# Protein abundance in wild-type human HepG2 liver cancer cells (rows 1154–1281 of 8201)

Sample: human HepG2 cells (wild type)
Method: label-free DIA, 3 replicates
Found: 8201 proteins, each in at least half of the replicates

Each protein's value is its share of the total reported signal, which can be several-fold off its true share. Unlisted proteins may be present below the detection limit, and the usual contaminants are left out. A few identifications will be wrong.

1154. ELP1  130 ppm
1155. H1-10  130 ppm
1156. ATP6V1E1  130 ppm
1157. ARFGEF1  130 ppm
1158. RPS4Y1  130 ppm
1159. EIF4B  130 ppm
1160. HSD17B10  130 ppm
1161. HAT1  130 ppm
1162. PNPO  130 ppm
1163. CCDC134  130 ppm
1164. TRIM25  130 ppm
1165. CUL1  130 ppm
1166. HDAC2  130 ppm
1167. IPO7  130 ppm
1168. FGFR4  130 ppm
1169. CRAT  130 ppm
1170. STT3B  130 ppm
1171. C3orf33  130 ppm
1172. MTMR3  130 ppm
1173. EIF2S2  130 ppm
1174. ACOT7  130 ppm
1175. COPG1  130 ppm
1176. DDAH1  130 ppm
1177. CCNDBP1  130 ppm
1178. MRPL39  130 ppm
1179. XRN2  130 ppm
1180. USP33  130 ppm
1181. ZCCHC3  130 ppm
1182. THRAP3  130 ppm
1183. EI24  130 ppm
1184. DMAC2L  130 ppm
1185. WASHC2A  130 ppm
1186. SFXN1  130 ppm
1187. AKAP8L  130 ppm
1188. USP5  130 ppm
1189. CAPNS1  130 ppm
1190. CNBP  130 ppm
1191. ANPEP  130 ppm
1192. TMED7  130 ppm
1193. DNAJC10  130 ppm
1194. TOMM70  130 ppm
1195. SF3A3  130 ppm
1196. RPRD1B  130 ppm
1197. SLC30A7  130 ppm
1198. GLRX5  130 ppm
1199. FARSB  130 ppm
1200. SEPTIN8  130 ppm
1201. ARPC5  130 ppm
1202. MCM2  130 ppm
1203. API5  130 ppm
1204. NT5C2  130 ppm
1205. GSTA1  130 ppm
1206. CLASP1  130 ppm
1207. SPECC1L  130 ppm
1208. CAND1  130 ppm
1209. PEG3  130 ppm
1210. ALDH5A1  130 ppm
1211. H0YHG0 DnaJ homolog subfamily C member 14  130 ppm
1212. FN1  130 ppm
1213. KPNA3  130 ppm
1214. LSM4  130 ppm
1215. SERPINB1  130 ppm
1216. PAK4  130 ppm
1217. PDCD6IP  130 ppm
1218. PSMF1  130 ppm
1219. EPS15  130 ppm
1220. MKKS  130 ppm
1221. VBP1  130 ppm
1222. TRA2B  130 ppm
1223. CDH2  130 ppm
1224. GRWD1  130 ppm
1225. ATOX1  130 ppm
1226. NOP2  130 ppm
1227. PPP6R3  130 ppm
1228. TXNRD1  120 ppm
1229. TOMM20  120 ppm
1230. TLN2  120 ppm
1231. ITGB1  120 ppm
1232. GLUL  120 ppm
1233. EFTUD2  120 ppm
1234. AIMP1  120 ppm
1235. SNX6  120 ppm
1236. SEC13  120 ppm
1237. TOP2A  120 ppm
1238. TFG  120 ppm
1239. MAGT1  120 ppm
1240. GLG1  120 ppm
1241. DDX19A  120 ppm
1242. ISOC1  120 ppm
1243. RUVBL1  120 ppm
1244. DHCR7  120 ppm
1245. PAM16  120 ppm
1246. EARS2  120 ppm
1247. XPO5  120 ppm
1248. DSP  120 ppm
1249. GK  120 ppm
1250. RBBP4  120 ppm
1251. DHRS4  120 ppm
1252. LGALS3BP  120 ppm
1253. INTS1  120 ppm
1254. GMPS  120 ppm
1255. ESYT1  120 ppm
1256. ELOC  120 ppm
1257. ACADM  120 ppm
1258. URB1  120 ppm
1259. SRP54  120 ppm
1260. MARCKS  120 ppm
1261. GNPDA1  120 ppm
1262. UBA2  120 ppm
1263. PACSIN2  120 ppm
1264. CDK12  120 ppm
1265. CPSF1  120 ppm
1266. RB1  120 ppm
1267. TAF15  120 ppm
1268. PFDN4  120 ppm
1269. MSH6  120 ppm
1270. SFXN4  120 ppm
1271. HGD  120 ppm
1272. NDRG3  120 ppm
1273. EIF3G  120 ppm
1274. CCDC47  120 ppm
1275. PUM1  120 ppm
1276. DNAJC9  120 ppm
1277. HMGB3  120 ppm
1278. LSM3  120 ppm
1279. RELN  120 ppm
1280. WDR13  120 ppm
1281. COPZ1  120 ppm